Baz1b Bromodomain adjacent to zinc finger domain protein 1B in Rattus norvegicus

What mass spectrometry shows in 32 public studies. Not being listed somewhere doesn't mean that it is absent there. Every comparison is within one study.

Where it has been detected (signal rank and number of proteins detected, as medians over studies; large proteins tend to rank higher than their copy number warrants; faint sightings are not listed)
  R28 cells | #60 of 4200 (1 study)
  INS-1 cells | #380 of 5000 (1 study)
  thymus | #420 of 3800 (1 study)
  heart primordium | #600 of 7200 (1 study)
  primitive heart tube | #790 of 7100 (1 study)
  INS-1E cells | #1000 of 6300 (2 studies, 460 to 1600)
  astrocytes | #880 of 3700 (1 study)
  neurointermediate lobe of pituitary | #1500 of 7400 (2 studies, 1100 to 2000)
  oligodendrocyte precursor cells | #1300 of 3400 (1 study)
  frontal cortex | #1900 of 6700 (1 study)
  bone marrow mesenchymal stromal cells | #2100 of 7300 (1 study)
  cardiomyocytes | #1800 of 5500 (1 study)
  atrial cardiomyocytes | #1700 of 4400 (1 study)
  kidney | #2500 of 7600 (2 studies, 1900 to 3000)
  liver | #2100 of 4100 (3 studies, 1200 to 3400)
  RCS cells | #2000 of 3400 (1 study)
  cortical neurons | #2400 of 4700 (1 study)
  NR8383 cells | #2700 of 6000 (1 study)
  heart | #3000 of 6400 (3 studies, 1700 to 4000)
  glomerulus | #3000 of 6200 (1 study)
  hippocampus | #3500 of 7300 (2 studies, 3400 to 3600)
  kidney tubules | #3400 of 5900 (1 study)
  cerebellum molecular layer | #3100 of 5100 (1 study)
  lung | #3100 of 5100 (1 study)
  Sertoli cells | #3100 of 4400 (1 study)

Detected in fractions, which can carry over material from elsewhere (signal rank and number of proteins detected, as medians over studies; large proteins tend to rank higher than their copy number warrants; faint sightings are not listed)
  INS-1E cells, nucleus | #440 of 9300 (1 study)
  L6 myoblasts, membranes | #650 of 6200 (1 study)

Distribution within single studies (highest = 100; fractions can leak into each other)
  fractions of INS-1E cells: nucleus 100, whole 13, cytoplasm 2, membranes 2

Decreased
  3 days of differentiation vs undifferentiated myoblasts [membrane-enriched fraction of rat L6 myoblast cell line differentiated into myotubes]: 1.3-fold (n=3)
  7-day myotubes vs undifferentiated myoblasts [membrane-enriched fraction of rat L6 myoblast cell line differentiated into myotubes]: 1.4-fold (n=3)

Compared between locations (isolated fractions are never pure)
  defect callus with scaffold vs contralateral bone, non-diabetic rats, 21 days [femoral bone tissue of rats]: 2.3-fold lower (n=4)
  defect callus with scaffold vs contralateral bone, diabetic rats, 21 days [femoral bone tissue of rats]: 2.1-fold lower (n=4)
  cytoplasm vs total lysate [Rattus norvegicus INS-1E cells]: 8.8-fold lower (n=3)
  membrane fraction vs total lysate [Rattus norvegicus INS-1E cells]: 9.8-fold lower (n=3)
  nucleus vs total lysate [Rattus norvegicus INS-1E cells]: 6.9-fold higher (n=3)

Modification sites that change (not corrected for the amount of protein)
  S1461 phosphorylation (G3V661): hyperosmotic stress vs untreated [differentiated rat L6 myotubes]: 1.7-fold higher (n=3)